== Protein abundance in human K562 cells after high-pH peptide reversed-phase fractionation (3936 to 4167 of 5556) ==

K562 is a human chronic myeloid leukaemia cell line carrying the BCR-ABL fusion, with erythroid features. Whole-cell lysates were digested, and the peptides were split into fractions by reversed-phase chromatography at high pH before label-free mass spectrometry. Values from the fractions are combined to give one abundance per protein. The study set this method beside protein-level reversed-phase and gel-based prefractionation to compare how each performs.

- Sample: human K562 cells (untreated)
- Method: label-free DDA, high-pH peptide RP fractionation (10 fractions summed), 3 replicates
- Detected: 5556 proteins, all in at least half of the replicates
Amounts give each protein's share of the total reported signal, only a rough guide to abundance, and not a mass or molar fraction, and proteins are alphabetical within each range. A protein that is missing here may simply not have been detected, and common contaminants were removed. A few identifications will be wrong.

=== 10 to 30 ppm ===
ABCC5 (ATP-binding cassette sub-family C member 5); ABHD10 (Palmitoyl-protein thioesterase ABHD10, mitochondrial); ABITRAM (Protein Abitram); ACTR6 (Actin-related protein 6); ANKRD13A (Ankyrin repeat domain-containing protein 13A); ANKRD27 (Ankyrin repeat domain-containing protein 27); AP1S2 (AP-1 complex subunit sigma-2); APOBEC3B (DNA dC->dU-editing enzyme APOBEC-3B); ARAP3 (Arf-GAP with Rho-GAP domain, ANK repeat and PH domain-containing protein 3); ARIH2 (E3 ubiquitin-protein ligase ARIH2); ARL15 (ADP-ribosylation factor-like protein 15); ATXN7L3B (Ataxin-7-like protein 3B); BLOC1S2 (Biogenesis of lysosome-related organelles complex 1 subunit 2).
BMI1 (Polycomb complex protein BMI-1); C19orf25 (UPF0449 protein C19orf25); CALCOCO1 (Calcium-binding and coiled-coil domain-containing protein 1); CENPU (Centromere protein U); CEP97 (Centrosomal protein of 97 kDa); CHMP3 (Charged multivesicular body protein 3); CLASRP (CLK4-associating serine/arginine rich protein); CLPTM1 (Putative lipid scramblase CLPTM1); COLGALT2 (Procollagen galactosyltransferase 2); CTSH (Pro-cathepsin H); CUSTOS (Protein CUSTOS); CYB5A (Cytochrome b5); CYB5R4 (Cytochrome b5 reductase 4).
DAB2 (Disabled homolog 2); DCP2 (m7GpppN-mRNA hydrolase); DDA1 (DET1- and DDB1-associated protein 1); DDX31 (ATP-dependent DNA helicase DDX31); DDX52 (Probable ATP-dependent RNA helicase DDX52); DHCR7 (7-dehydrocholesterol reductase); DIS3L (DIS3-like exonuclease 1); DNAAF2 (Protein kintoun); DOCK7 (Dedicator of cytokinesis protein 7); DSG2 (Desmoglein-2); DUS2 (tRNA-dihydrouridine(20) synthase [NAD(P)+]-like); EBP (3-beta-hydroxysteroid-Delta(8),Delta(7)-isomerase); ECSIT (Evolutionarily conserved signaling intermediate in Toll pathway, mitochondrial).
EIPR1 (EARP and GARP complex-interacting protein 1); EPHB4 (Ephrin type-B receptor 4); ESPL1 (Separin); ESRRA (Steroid hormone receptor ERR1); FAM118A (Protein FAM118A); FAM118B (Protein FAM118B); FAM20B (Glycosaminoglycan xylosylkinase); FASTKD3 (FAST kinase domain-containing protein 3, mitochondrial); FBXO5 (F-box only protein 5); FER (Tyrosine-protein kinase Fer); FKBPL (FK506-binding protein-like); FOXL2 (Forkhead box protein L2); FTO (Alpha-ketoglutarate-dependent dioxygenase FTO).
GATA2 (Endothelial transcription factor GATA-2); GDAP2 (Ganglioside-induced differentiation-associated protein 2); GINS2 (DNA replication complex GINS protein PSF2); GM2A (Ganglioside GM2 activator); GMPR2 (GMP reductase 2); GOLGA5 (Golgin subfamily A member 5); GPANK1 (G patch domain and ankyrin repeat-containing protein 1); GPATCH11 (G patch domain-containing protein 11); GPN3 (GPN-loop GTPase 3); GRK6 (G protein-coupled receptor kinase 6); GSK3B (Glycogen synthase kinase-3 beta); GSN (Gelsolin); GSTCD (Glutathione S-transferase C-terminal domain-containing protein).
GSTM2 (Glutathione S-transferase Mu 2); GTF2A1 (Transcription initiation factor IIA subunit 1); GTF2H3 (General transcription factor IIH subunit 3); HECTD4 (Probable E3 ubiquitin-protein ligase HECTD4); HMG20A (High mobility group protein 20A); HMGCL (Hydroxymethylglutaryl-CoA lyase, mitochondrial); HSDL1 (Inactive hydroxysteroid dehydrogenase-like protein 1); HUS1 (Checkpoint protein HUS1); IKBKG (NF-kappa-B essential modulator); IQSEC2 (IQ motif and SEC7 domain-containing protein 2); ISG20L2 (Interferon-stimulated 20 kDa exonuclease-like 2); IVNS1ABP (Influenza virus NS1A-binding protein); KATNAL1 (Katanin p60 ATPase-containing subunit A-like 1).
KDM4C (Lysine-specific demethylase 4C); KDM6A (Lysine-specific demethylase 6A); KIF18A (Kinesin-like protein KIF18A); KIF1B (Kinesin-like protein KIF1B); KPNA1 (Importin subunit alpha-5); L2HGDH (L-2-hydroxyglutarate dehydrogenase, mitochondrial); L3HYPDH (Trans-3-hydroxy-L-proline dehydratase); LAMB1 (Laminin subunit beta-1); LATS1 (Serine/threonine-protein kinase LATS1); LCMT1 (Leucine carboxyl methyltransferase 1); LCP2 (Lymphocyte cytosolic protein 2); LLGL1 (Lethal(2) giant larvae protein homolog 1); LONP2 (Lon protease homolog 2, peroxisomal).
LRCH4 (Leucine-rich repeat and calponin homology domain-containing protein 4); LYSMD1 (LysM and putative peptidoglycan-binding domain-containing protein 1); LZTS2 (Leucine zipper putative tumor suppressor 2); MAN1A1 (Mannosyl-oligosaccharide 1,2-alpha-mannosidase IA); MAN2A1 (Alpha-mannosidase 2); MED14 (Mediator of RNA polymerase II transcription subunit 14); MED25 (Mediator of RNA polymerase II transcription subunit 25); MELK (Maternal embryonic leucine zipper kinase); MFF (Mitochondrial fission factor); MFN1 (Mitofusin-1); MGAT5 (Alpha-1,6-mannosylglycoprotein 6-beta-N-acetylglucosaminyltransferase A); MID1IP1 (Mid1-interacting protein 1); MINDY3 (Ubiquitin carboxyl-terminal hydrolase MINDY-3).
MOB3A (MOB kinase activator 3A); MPHOSPH8 (M-phase phosphoprotein 8); MPI (Mannose-6-phosphate isomerase); MPV17 (Mitochondrial inner membrane protein Mpv17); MRGBP (MRG/MORF4L-binding protein); MRPL10 (Large ribosomal subunit protein uL10m); MRPL42 (Large ribosomal subunit protein mL42); MRPS14 (Small ribosomal subunit protein uS14m); MRPS18A (Large ribosomal subunit protein mL66); MT-ND4 (NADH-ubiquinone oxidoreductase chain 4); MVK (Mevalonate kinase); MZT2B (Mitotic-spindle organizing protein 2B); NADK2 (NAD kinase 2, mitochondrial).
NADSYN1 (Glutamine-dependent NAD(+) synthetase); NCAPH2 (Condensin-2 complex subunit H2); NCLN (BOS complex subunit NCLN); NDE1 (Nuclear distribution protein nudE homolog 1); NDUFB3 (NADH dehydrogenase [ubiquinone] 1 beta subcomplex subunit 3); NFYC (Nuclear transcription factor Y subunit gamma); NKAP (NF-kappa-B-activating protein); NMNAT1 (Nicotinamide/nicotinic acid mononucleotide adenylyltransferase 1); NOSTRIN (Nostrin); NPC2 (NPC intracellular cholesterol transporter 2); NSMCE4A (Non-structural maintenance of chromosomes element 4 homolog A); NUDT1 (Oxidized purine nucleoside triphosphate hydrolase); NUDT2 (Bis(5'-nucleosyl)-tetraphosphatase [asymmetrical]).
PAN2 (PAN2-PAN3 deadenylation complex catalytic subunit PAN2); PCCB (Propionyl-CoA carboxylase beta chain, mitochondrial); PEX3 (Peroxisomal biogenesis factor 3); PGPEP1 (Pyroglutamyl-peptidase 1); PHC2 (Polyhomeotic-like protein 2); PHF14 (PHD finger protein 14); PHKG2 (Phosphorylase b kinase gamma catalytic chain, liver/testis isoform); PIK3CB (Phosphatidylinositol 4,5-bisphosphate 3-kinase catalytic subunit beta isoform); PISD (Phosphatidylserine decarboxylase proenzyme, mitochondrial); PMVK (Phosphomevalonate kinase); PNISR (Arginine/serine-rich protein PNISR); POLR2F (DNA-directed RNA polymerases I, II, and III subunit RPABC2); POLR3G (DNA-directed RNA polymerase III subunit RPC7).
POLR3H (DNA-directed RNA polymerase III subunit RPC8); POP7 (Ribonuclease P protein subunit p20); PRCP (Lysosomal Pro-X carboxypeptidase); PRKCQ (Protein kinase C theta type); PRMT7 (Protein arginine N-methyltransferase 7); PSMG4 (Proteasome assembly chaperone 4); PSTPIP2 (Proline-serine-threonine phosphatase-interacting protein 2); PTPRA (Receptor-type tyrosine-protein phosphatase alpha); PYGL (Glycogen phosphorylase, liver form); QSER1 (Glutamine and serine-rich protein 1); RAB9A (Ras-related protein Rab-9A); RAD51C (DNA repair protein RAD51 homolog 3); RASA1 (Ras GTPase-activating protein 1).
RBPJ (Recombining binding protein suppressor of hairless); REEP4 (Receptor expression-enhancing protein 4); REPS1 (RalBP1-associated Eps domain-containing protein 1); REX1BD (Required for excision 1-B domain-containing protein); RFC1 (Replication factor C subunit 1); RHOA (Transforming protein RhoA); RLF (Zinc finger protein Rlf); RNASEL (2-5A-dependent ribonuclease); RNASET2 (Ribonuclease T2); RNF169 (E3 ubiquitin-protein ligase RNF169); RPP38 (Ribonuclease P protein subunit p38); RPS19BP1 (Active regulator of SIRT1); RRP36 (Ribosomal RNA processing protein 36 homolog).
RSRC2 (Arginine/serine-rich coiled-coil protein 2); RWDD1 (RWD domain-containing protein 1); RXRB (Retinoic acid receptor RXR-beta); SAP30 (Histone deacetylase complex subunit SAP30); SBNO2 (Protein strawberry notch homolog 2); SCLT1 (Sodium channel and clathrin linker 1); SCLY (Selenocysteine lyase); SEC63 (Translocation protein SEC63 homolog); SELENOF (Selenoprotein F); SENP1 (Sentrin-specific protease 1); SFN (14-3-3 protein sigma); SHC1 (SHC-transforming protein 1); SLC25A19 (Mitochondrial thiamine pyrophosphate carrier).
SLC25A32 (Solute carrier family 25 member 32); SLC30A1 (Proton-coupled zinc antiporter SLC30A1); SLC30A9 (Proton-coupled zinc antiporter SLC30A9, mitochondrial); SLC38A1 (Sodium-coupled neutral amino acid symporter 1); SLC7A1 (High affinity cationic amino acid transporter 1); SMG5 (Nonsense-mediated mRNA decay factor SMG5); SMIM12 (Small integral membrane protein 12); SMTN (Smoothelin); SNTB2 (Beta-2-syntrophin); SP100 (Nuclear autoantigen Sp-100); SP140L (Nuclear body protein SP140-like protein); SPAST (Spastin); STEAP3 (Metalloreductase STEAP3).
STIM1 (Stromal interaction molecule 1); STON2 (Stonin-2); STRN4 (Striatin-4); SULT1A1 (Sulfotransferase 1A1); SURF2 (Surfeit locus protein 2); SURF4 (Surfeit locus protein 4); TAF12 (Transcription initiation factor TFIID subunit 12); TAOK1 (Serine/threonine-protein kinase TAO1); TBPL1 (TATA box-binding protein-like 1); TCF12 (Transcription factor 12); TEX264 (Testis-expressed protein 264); TFDP1 (Transcription factor Dp-1); TIMM10B (Mitochondrial import inner membrane translocase subunit Tim10 B).
TIMMDC1 (Complex I assembly factor TIMMDC1, mitochondrial); TMUB1 (Transmembrane and ubiquitin-like domain-containing protein 1); TOM1 (Target of Myb1 membrane trafficking protein); TOP3A (DNA topoisomerase 3-alpha); TOR1AIP1 (Torsin-1A-interacting protein 1); TOX4 (TOX high mobility group box family member 4); TRAF6 (TNF receptor-associated factor 6); TRIAP1 (TP53-regulated inhibitor of apoptosis 1); TRPV2 (Transient receptor potential cation channel subfamily V member 2); UBE2Z (Ubiquitin-conjugating enzyme E2 Z); UBR7 (Putative E3 ubiquitin-protein ligase UBR7); UCKL1 (Uridine-cytidine kinase-like 1); USP25 (Ubiquitin carboxyl-terminal hydrolase 25).
UTP23 (rRNA-processing protein UTP23 homolog); VAMP2 (Vesicle-associated membrane protein 2); VPS37A (Vacuolar protein sorting-associated protein 37A); VPS37B (Vacuolar protein sorting-associated protein 37B); VRK3 (Serine/threonine-protein kinase VRK3); WDR7 (WD repeat-containing protein 7); WDR91 (WD repeat-containing protein 91); WEE1 (Wee1-like protein kinase); ZNF687 (Zinc finger protein 687); ZNRF2 (E3 ubiquitin-protein ligase ZNRF2); ZWINT (Outer kinetochore KNL1 complex subunit ZWINT).